Exostosin-like 2 (EXTL2) in Homo sapiens

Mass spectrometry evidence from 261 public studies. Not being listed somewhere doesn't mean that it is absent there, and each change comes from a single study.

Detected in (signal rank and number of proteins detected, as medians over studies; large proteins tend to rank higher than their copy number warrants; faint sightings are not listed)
A375R cells	no. 130 of 5600 (1 study)
cerebrospinal fluid	no. 320 of 860 (21 studies, middle half 240 to 410)
blood plasma	no. 380 of 840 (5 studies, 140 to 610)
amniotic fluid	no. 680 of 1700 (2 studies, 220 to 1100)
aqueous humor	no. 750 of 1500 (2 studies, 700 to 790)
Purkinje cells	no. 1200 of 3400 (1 study)
iPSC-derived endothelial cells	no. 2000 of 6700 (1 study)
urine	no. 1200 of 2100 (2 studies, 1100 to 1200)
ES-2 cells	no. 2100 of 4800 (1 study)
bone marrow mesenchymal stem cells	no. 2800 of 7100 (1 study)
OV231 cells	no. 2900 of 7200 (1 study)
RERF-LC-KJ cells	no. 2000 of 3300 (1 study)
neural stem cells	no. 3300 of 8400 (2 studies, 3100 to 3400)
Huh7 cells (Homo sapiens with MERS coronavirus)	no. 3000 of 6900 (1 study)
LS174T cells	no. 2800 of 6000 (1 study)
giant cell tumor of bone cells	no. 3100 of 7000 (1 study)
melanoma cells	no. 3200 of 7400 (1 study)
embryoid bodies	no. 3600 of 9500 (1 study)
KURAMOCHI cells	no. 2600 of 5100 (1 study)
articular chondrocytes	no. 3200 of 7200 (1 study)
umbilical vein endothelial cells	no. 3000 of 6500 (1 study)
telencephalic organoids	no. 3000 of 5900 (1 study)
neural progenitor cells	no. 3400 of 7500 (2 studies, 2900 to 3900)
induced pluripotent stem cells	no. 3500 of 7700 (12 studies, middle half 2900 to 4200)
diffuse intrinsic pontine glioma cells	no. 2500 of 3800 (1 study)
NIH:OVCAR-3 cells	no. 2800 of 4900 (1 study)
cancer cell lines	no. 3400 of 7300 (1 study)
LPS141 cells	no. 3300 of 6600 (1 study)
RD cells	no. 3600 of 7700 (2 studies, 2900 to 4300)
SK-MEL-2 cells	no. 3300 of 6600 (1 study)
SaOS-2 cells	no. 3400 of 7000 (1 study)
SH-SY5Y cells	no. 3600 of 7500 (11 studies, middle half 2800 to 3900)
MDA-MB-231-LM2 cells	no. 3100 of 5600 (1 study)
iPSC-derived cardiomyocytes	no. 3300 of 6200 (3 studies, 2800 to 4000)
NBL-S cells	no. 2600 of 3900 (1 study)
BE(2)-C cells	no. 3600 of 7400 (1 study)
D283 Med cells	no. 4100 of 9600 (1 study)
OVSAHO cells	no. 3000 of 5000 (1 study)
iPSC-derived cardiac cells	no. 3500 of 6800 (1 study)
OVCAR-8 cells	no. 3300 of 6000 (1 study)
induced neurons	no. 3800 of 7600 (3 studies, 3000 to 5500)
temporal artery	no. 2800 of 4200 (1 study)
osteoblasts	no. 3700 of 7100 (1 study)
iPSC-derived neurons	no. 3800 of 7500 (2 studies, 3700 to 3800)
jejunal enteroids	no. 3600 of 6700 (1 study)
Mast97 cells	no. 4100 of 8700 (1 study)
osteosarcoma cells	no. 3700 of 7100 (1 study)
MelJuSo cells	no. 3700 of 6700 (1 study)
MEG-01 cells	no. 3800 of 7300 (2 studies, 3000 to 4700)
CD4+ T cells	no. 4000 of 7700 (1 study)
placenta barrier model	no. 3800 of 7000 (1 study)
MDA-MB-231 cells	no. 3500 of 6000 (6 studies, 480 to 4900)
Flp-In 293 cells	no. 4000 of 7700 (1 study)
HUVEC	no. 4300 of 8500 (3 studies, 3500 to 6300)
pluripotent stem cells	no. 3500 of 5600 (1 study)
induced hepatocytes	no. 3600 of 5900 (1 study)
HEK293T cells	no. 3800 of 6800 (8 studies, middle half 3100 to 5300)
NB1 cells	no. 4300 of 8300 (2 studies, 4200 to 4300)
fibroblasts	no. 4000 of 7200 (2 studies, 3500 to 4400)
NCI-H660 cells	no. 4600 of 9500 (1 study)
DKFZ-BT40 cells	no. 3600 of 5600 (1 study)
embryonic stem cells	no. 4500 of 9000 (3 studies, 2900 to 4800)
OVCAR-3 cells	no. 4400 of 8700 (2 studies, 3000 to 5900)
PEO1 cells	no. 3800 of 6300 (1 study)
HFFF-TERT fibroblasts (Homo sapiens with Human betaherpesvirus 5)	no. 3800 of 6200 (1 study)
RKO cells	no. 3600 of 5600 (2 studies)
Flp-In T-REx 293 cells	no. 4500 of 8300 (1 study)
brain endothelial cells	no. 4500 of 8500 (1 study)
hESC-derived organoids	no. 4200 of 7200 (1 study)
stem cell-derived cerebral organoids	no. 3700 of 5600 (1 study)
HEK293T cells (Homo sapiens with Severe acute respiratory syndrome coronavirus 2)	no. 3600 of 5200 (1 study)
Huh7 cells (Homo sapiens with SARS coronavirus)	no. 4000 of 6500 (1 study)
anterior lens capsule	no. 3700 of 5500 (1 study)
prostate cancer cells	no. 4600 of 8400 (2 studies, 3700 to 5500)
blood outgrowth endothelial cells	no. 4600 of 8300 (1 study)
A375 cells	no. 4300 of 7100 (4 studies, 120 to 5600)
A431 cells	no. 4500 of 8000 (2 studies, 3900 to 5200)
lentoid bodies	no. 4700 of 8700 (1 study)
fibroblasts (Homo sapiens with Human betaherpesvirus 5)	no. 4200 of 6900 (1 study)
LS180 cells	no. 5300 of 11000 (1 study)
aortic endothelial cells	no. 4700 of 8600 (1 study)
HCT116 cells	no. 4700 of 8300 (7 studies, 2700 to 7100)
U2OS cells	no. 4700 of 8300 (2 studies, 4100 to 5400)
BT-474 cells	no. 3900 of 5600 (1 study)
NT2 cells	no. 4000 of 6100 (2 studies, 1100 to 6900)
KCNR cells	no. 4800 of 8700 (1 study)
kidney endothelial cells	no. 4800 of 8500 (1 study)
A2780 cells	no. 4500 of 7300 (3 studies, 2100 to 4900)
LNCaP cells	no. 4200 of 6600 (3 studies, 2200 to 4300)
MAST109 cells	no. 4900 of 8700 (1 study)
liver endothelial cells	no. 4800 of 8400 (1 study)
endothelial colony forming cells	no. 4800 of 8300 (1 study)
SK-N-BE(2) cells	no. 4300 of 6800 (2 studies, 3700 to 5000)
lung endothelial cells	no. 4900 of 8500 (1 study)
A549 cells	no. 4800 of 8000 (2 studies, 4000 to 5500)
HT-29 cells	no. 5100 of 9100 (3 studies, 4000 to 5700)
T-ALL cells	no. 4600 of 7500 (1 study)
HepG2 cells	no. 4800 of 7900 (8 studies, middle half 4500 to 5200)
T-REx-293 cells	no. 5100 of 8900 (1 study)
medulloblastoma tumor	no. 4900 of 8300 (1 study)
LM2 cells	no. 4600 of 7100 (1 study)
SW620 cells	no. 4400 of 6500 (1 study)
IMR-90 cells	no. 4700 of 7500 (1 study)
HEK293 cells	no. 4900 of 8200 (12 studies, middle half 4600 to 5000)
1321N1 cells	no. 5700 of 11000 (1 study)
proximal tubular epithelial cells	no. 4400 of 6400 (1 study)
H1299 cells	no. 4800 of 7500 (2 studies, 4700 to 4800)
medulloblastoma	no. 4800 of 7700 (2 studies, 4800 to 4900)
breast	no. 4800 of 7300 (1 study)
KM12C cells	no. 4700 of 6800 (1 study)
Huh7 cells	no. 5200 of 8200 (5 studies, 3100 to 6800)
foreskin fibroblasts	no. 5400 of 9000 (1 study)
MDA-MB-468 cells	no. 6100 of 11000 (1 study)
BLM cells	no. 5200 of 7700 (1 study)
HT-1080 cells	no. 5400 of 8200 (1 study)
lymphoma cell lines	no. 5600 of 9100 (1 study)
cholangiocytes	no. 5200 of 7500 (1 study)
Merkel cell carcinoma xenograft tumor (Homo sapiens with Mus musculus)	no. 6200 of 11000 (1 study)
HEK293 Flp-In cells	no. 5500 of 8400 (1 study)
cardiac endothelial cells	no. 5500 of 8400 (1 study)
HAP1 cells	no. 5600 of 8600 (3 studies, 4900 to 5700)
COR-L24 cells	no. 5600 of 8500 (1 study)
SNU-C5 cells	no. 5500 of 8000 (1 study)
KYSE-270 cells	no. 5600 of 8300 (1 study)
TT cells	no. 5500 of 8100 (1 study)
SNU-C5 cells (Homo sapiens with Escherichia coli)	no. 5900 of 9100 (1 study)
PSN1 cells	no. 5900 of 8900 (1 study)
A549 cells (Homo sapiens with Influenza A virus)	no. 5800 of 8600 (1 study)
MCF7 cells	no. 5800 of 8600 (1 study)
iPSC-derived macrophages	no. 6000 of 9100 (1 study)
iPSC-derived neural cells	no. 5800 of 8300 (1 study)
trophectoderm-like cells	no. 6000 of 8600 (1 study)
SK-MEL-28 cells	no. 6700 of 11000 (1 study)
iPSC-derived dopaminergic neurons	no. 6100 of 8800 (1 study)

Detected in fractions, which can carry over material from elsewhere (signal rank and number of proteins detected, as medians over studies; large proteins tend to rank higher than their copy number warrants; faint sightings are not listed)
iPSC-derived cardiomyocytes, culture medium	no. 140 of 1500 (1 study)
HEK293T cells, culture medium	no. 210 of 1600 (1 study)
Man-13 embryonic stem cells, culture medium	no. 290 of 2300 (1 study)
cerebrospinal fluid, extracellular vesicles	no. 220 of 1300 (1 study)
H522 cells, culture medium	no. 240 of 1300 (1 study)
cerebrospinal fluid, bead-enriched fraction	no. 200 of 880 (1 study)
HEK293 cells, culture medium	no. 250 of 1300 (1 study)
IMR-5 cells, plasma membrane	no. 480 of 4500 (1 study)
NBL-S cells, plasma membrane	no. 550 of 4800 (1 study)
SW480 cells, culture medium	no. 580 of 5100 (1 study)
cerebrospinal fluid, depleted of abundant proteins	no. 330 of 1400 (2 studies, 140 to 530)
SH-SY5Y cells, plasma membrane	no. 590 of 4600 (1 study)
fibroblasts, culture medium	no. 340 of 1300 (1 study)
blood plasma, depleted of abundant proteins	no. 380 of 1600 (3 studies, 260 to 540)
JEG-3 cells, extracellular vesicles	no. 400 of 1600 (1 study)
Kelly cells, plasma membrane	no. 590 of 3400 (1 study)
SK-N-BE(2)-C cells, plasma membrane	no. 720 of 4900 (1 study)
RKO cells, culture medium	no. 490 of 2200 (1 study)
HCT116 cells, culture medium	no. 540 of 2500 (1 study)
induced pluripotent stem cells, culture medium	no. 430 of 1600 (1 study)
Expi293F cells, extracellular vesicles	no. 600 of 2900 (1 study)
MIA PaCa-2 cells, culture medium	no. 500 of 1900 (2 studies, 290 to 700)
SK-N-AS cells, plasma membrane	no. 820 of 4400 (1 study)
SH-SY5Y cells, cell surface	no. 610 of 2300 (1 study)
HUVEC, culture medium	no. 830 of 3100 (1 study)
rhabdomyosarcoma cells, membranes	no. 1000 of 4500 (1 study)
NB-EBC1 cells, plasma membrane	no. 1100 of 5000 (1 study)
ASC52telo cells, extracellular vesicles	no. 1100 of 3700 (1 study)
NGP cells, plasma membrane	no. 1300 of 5500 (1 study)
A549 cells, early endosomes (Homo sapiens with Influenza A virus)	no. 1700 of 7400 (1 study)
neuroblastoma xenograft, plasma membrane	no. 1300 of 4500 (1 study)

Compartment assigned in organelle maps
Golgi apparatus (UniProt gives endoplasmic reticulum and secreted)	U2OS cells, MRC-5 cells, iNeurons
Golgi apparatus, including endosome and lysosome (UniProt gives endoplasmic reticulum and secreted)	MCF7 cells, U251 cells
golgi apparatus (UniProt gives endoplasmic reticulum and secreted)	liver, HEK293 cells

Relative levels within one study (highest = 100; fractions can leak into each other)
autonomic ganglia cancer cell lines 100, bone cancer cell lines 56, soft tissue cancer cell lines 55, biliary tract cancer cell lines 35, down to kidney cancer cell lines 14
BT-549 cells 100, MDA-MB-231 cells 72, SUM185PE cells 67, MDA-MB-453 cells 64, down to HCC1599 cells 41
MOLT-14 cells 100, MOLT-13 cells 92, TALL-104 cells 53, COG-LL-317 cells 52, down to MHH-CALL-3 cells 9
induced pluripotent stem cells 100, iPSC-derived endothelial cells 82, HUVEC 23
SK-N-AS cells 100, Jurkat cells 15, HEK293T cells 12
A431 cells 100, SK-MEL-2 cells 64, LPS141 cells 51, BLM cells 42, down to K562 cells 6
NCI-H1437 cells culture medium 100, NCI-H1975 cells culture medium 35, NCI-H23 cells culture medium 29
astrocytes 100, GIN28 cells 87, GIN8 cells 74
GIN8 cells membranes 100, astrocytes membranes 60, GIN28 cells membranes 54
ES-2 cells 100, A2780 cells 100, KURAMOCHI cells 75, NIH:OVCAR-3 cells 64, down to IGROV1 cells 19
fractions of MDA-MB-231 cells: motile vesicles 100, large extracellular vesicles 71, blebbisomes 37, small extracellular vesicles 27

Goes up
osteogenic induction for 14 days vs growth medium (day 0), mock control cells, in human ASC/TERT1 adipose-derived mesenchymal stem cells carrying an empty vector: 2.1x (n=3)
osteogenic induction for 14 days vs growth medium (day 0), control shRNA cells, in human ASC/TERT1 adipose-derived mesenchymal stem cells carrying a control shRNA vector: 1.8x (n=3)
4 months after COVID-19 vs acute phase, in serum from human adults depleted of abundant proteins: 2.7x (n=16)
FBL knockdown vs scrambled control, 48 h, in cultured human cells: 1.4x (n=3)
FBL knockdown vs scrambled control, 96 h, in cultured human cells: 1.9x (n=3)
LIN28B siRNA vs non-targeting control siRNA, in human Daoy medulloblastoma cells: 1.5x (n=3)
conversion into adipocyte-like cells vs non-converted fibroblasts, in normal human dermal fibroblasts cultured in vitro: quantified only in Adipocyte-like (n=6)
5 µM FRB44 vs untreated, in patient-derived GNS166 glioma stem cells cultured as adherent neural stem cell cultures: 2.1x (n=4)
5 µM FRB56 vs untreated, in patient-derived GNS166 glioma stem cells cultured as adherent neural stem cell cultures: 2.4x (n=4)
14 days on 2D polystyrene vs day 0, in CD34-positive hematopoietic stem cells from mobilized peripheral blood of healthy donors, expanded in vitro: 1.7x (n=4)
14 days on 3D PDMS scaffolds vs day 0, in CD34-positive hematopoietic stem cells from mobilized peripheral blood of healthy donors, expanded in vitro: 1.7x (n=4)
Torin2 (24 h) vs DMSO, in human HMC3 microglial cells: 1.7x (n=3)
ionizing radiation-induced senescence vs proliferating cells, in human hTERT RPE-1 retinal pigment epithelial cells: 1.6x (n=4)
serum starvation (0.01% FBS, 1 day) vs complete medium, in proliferative early-passage human IMR90 lung fibroblasts: 1.6x (n=3)
Ngn2-induced neurons (18 days) vs hiPSCs, in human hiPSC-derived Ngn2-induced neurons vs human hiPSCs: 2x (n=2)
day 1 vs day 0 of neuronal differentiation, in H9 human embryonic stem cells differentiating into induced neurons by NGN2 induction: 1.8x (n=2)
day 2 vs day 0 of neuronal differentiation, in H9 human embryonic stem cells differentiating into induced neurons by NGN2 induction: 1.7x (n=2)
ATG12 knockout vs wild type, in day-12 induced neurons derived from human H9 embryonic stem cells: 1.5x (n=3)
iPSC 201B7 vs parental dermal fibroblasts, in human induced pluripotent stem cells 201B7 vs human dermal fibroblasts HDF1388 in culture: 3.5x (n=3)
day 13 of differentiation vs day 0 iPSCs, in human Ff-I01 iPSCs differentiated into hepatocyte-like cells in 2D culture: 1.6x (n=3)
day 17 of differentiation vs day 0 iPSCs, in human Ff-I01 iPSCs differentiated into hepatocyte-like cells in 2D culture: 1.6x (n=2)
ATP6V1E1 knockdown vs non-targeting control, in lysosomes isolated by Lyso-IP from human K562 CRISPRi cells (total lysosomal extract): 2.1x (n=3)
imatinib-resistant ImR vs parental K562, both drug-free, in human K562 chronic myeloid leukemia cells and their imatinib-resistant derivative ImR: 1.4x (n=4)
TGFb1 (20 ng/ml, 5 h) vs untreated, both with control siRNA, in conditioned medium of immortalized Duchenne muscular dystrophy human myotubes: 2.1x (n=3)
IL-1β priming vs unprimed, in conditioned medium of placenta-derived mesenchymal stromal cells from human donors: 1.7x (n=3)
day 3 vs day 0 of neuronal induction, 2D culture, in human ReNcell neural stem cells differentiated into neurons: 1.5x (n=2)
day 8 vs day 0 of neuronal induction, 2D culture, in human ReNcell neural stem cells differentiated into neurons: 1.6x (n=2)
day 18 vs day 0 of neuronal induction, 2D culture, in human ReNcell neural stem cells differentiated into neurons: 1.5x (n=2)
day 18 vs day 0 of neuronal induction, 3D culture, in human ReNcell neural stem cells differentiated into neurons: 1.5x (n=2)
10 µM TCBPA vs DMSO (8 days), in in vitro differentiated human SGBS adipocytes: 1.6x (n=4)
differentiated vs undifferentiated, wild type, in human SH-SY5Y neuroblastoma cells: 1.6x (n=3)
differentiation for 10 days vs undifferentiated, wild type, in human SH-SY5Y neuroblastoma cells: 1.5x (n=3)
2% DMSO vs N2B27 medium without DMSO, in human naive pluripotent stem cells differentiated in 2D culture toward trophectoderm: 1.5x

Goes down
dBET6-resistant vs parental, in human A1847 ovarian cancer cells: 5.3x (n=4)
thalidomide-degrader-resistant vs parental, in human A1847 ovarian cancer cells: 5.6x (n=4)
CR-1-31-B (10 nM, 36 h) vs DMSO, in BRAF-inhibitor-resistant human A375R melanoma cells selected with PLX4032: quantified only in A375R DMSO (n=4)
TGS1 knockdown vs control shRNA, in human acute myeloid leukaemia cells: 2.2x (n=3)
about 31-33 weeks vs about 20 weeks of gestation, in albumin-depleted amniotic fluid from pregnant women: 1.5x (n=7)
rare dermatological genetic disease patients vs control patients, in blood plasma from adult human patients with a rare dermatological genetic disease vs blood plasma from adult human control patients: 2.3x (n=5)
COVID-19 patients vs healthy controls, in high-abundance-protein-depleted serum from adult humans: 1.5x (n=7)
triple-negative breast tumor vs matched adjacent non-tumor tissue, in surgically resected breast tissue from patients with triple-negative breast cancer: 1.8x (n=9)
cortical organoids (IDMA medium) vs undifferentiated iPSCs, in 10-week cortical organoids differentiated from human induced pluripotent stem cells vs human induced pluripotent stem cells (UCLiOO017-A-1 line): 2x (n=3)
hypoxia (1% O2, 1 week) vs normoxia (21% O2), in human HEK293 wild-type cells: 1.6x (n=3)
Zika virus infection vs mock, in empty-vector control cells, in human Huh7.5 hepatoma cells transduced with lentivirus: 2.4x (n=4)
day 4 vs day 0 of neuronal differentiation, in H9 human embryonic stem cells differentiating into induced neurons by NGN2 induction: 1.4x (n=2)
day 6 vs day 0 of neuronal differentiation, in H9 human embryonic stem cells differentiating into induced neurons by NGN2 induction: 1.6x (n=2)
day 8 vs day 0 of neuronal differentiation, in H9 human embryonic stem cells differentiating into induced neurons by NGN2 induction: 1.8x (n=2)
day 10 vs day 0 of neuronal differentiation, in H9 human embryonic stem cells differentiating into induced neurons by NGN2 induction: 1.9x (n=2)
day 12 vs day 0 of neuronal differentiation, in H9 human embryonic stem cells differentiating into induced neurons by NGN2 induction: 1.9x (n=2)
day 17 of differentiation vs day 0, in human induced pluripotent stem cells differentiated into keratinocytes in culture: 1.6x (n=5)
erdafitinib-resistant vs parental, in human JMSU1 bladder cancer cells: 1.6x (n=3)
differentiation day 1 (24 h) vs proliferating myoblasts (day -1), in immortalized human KM155C25 skeletal muscle satellite cells: 1.5x (n=3)
differentiation day 2 (48 h) vs proliferating myoblasts (day -1), in immortalized human KM155C25 skeletal muscle satellite cells: 1.4x (n=3)
differentiation day 3 (72 h) vs proliferating myoblasts (day -1), in immortalized human KM155C25 skeletal muscle satellite cells: 1.4x (n=3)
radioresistant vs parental (radiosensitive), in human MDA-MB-231 triple-negative breast cancer cells: 9.3x (n=3)
day 59 duct-like organoids vs day 13 pancreatic progenitors, in pancreatic cells differentiated in vitro from human embryonic stem cell line HUES8: 2.1x (n=3)
STAU1 knockdown vs control, in human RD embryonal rhabdomyosarcoma cells: 1.9x (n=3)
rosiglitazone vs DMSO (8 days), in in vitro differentiated human SGBS adipocytes: 1.6x (n=3)
retinoic acid then retinoic acid plus TPA in 10% FBS for 6 days vs undifferentiated, in human SH-SY5Y neuroblastoma cells: 1.7x (n=3)

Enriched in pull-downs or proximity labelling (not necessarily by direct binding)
FLAG-PLIN5 pull-down vs FLAG-β-Gal pull-down, in anti-FLAG pull-downs from human AC16 cardiomyocytes: quantified only in PLIN5 wt IP (n=3)
CD47 pull-down vs control vector, in anti-HA pull-downs from human glioblastoma cells: quantified only in CD47 full length (n=3)
TMEM192-3xHA vs TMEM192-2xFLAG IP, in parental cells, in lysosome immunoprecipitations from human 293T cells expressing tagged TMEM192: quantified only in PAR HA LysoIP (n=4)
biotinylated glycoproteins vs non-biotinylated background, TECPR2 mutant cells, in culture medium of human 293T cells: quantified only in MUT secretome (n=4)

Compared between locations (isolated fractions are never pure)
late vs early endosomes, infected without amphotericin B, in Homo sapiens A549 cells: 2.4x lower (n=3)
extracellular vesicles vs neat plasma, in Homo sapiens blood plasma: 5x lower (n=2, technical repeats)
extracellular vesicles vs input CSF, in Homo sapiens cerebrospinal fluid: 2.1x higher (n=2, technical repeats)
nuclear vs cytoplasmic fraction, mock-infected, in Homo sapiens foreskin fibroblasts: 4.5x higher (n=3)
nuclear fraction vs cytoplasmic fraction, in Homo sapiens HEK293F cells: quantified only in nucleus input (n=4)
HUVECs vs iPSCs, in Homo sapiens: 3.8x lower (n=3)
KURAMOCHI vs CAOV3 cells, in Homo sapiens: 1.9x higher (n=6)
MoVes vs small EVs, in extracellular vesicles from human MDA-MB-231 breast cancer cells: 3.8x higher (n=3)
islets vs exocrine tissue, non-pregnant, in Homo sapiens: 1.8x lower (n=6)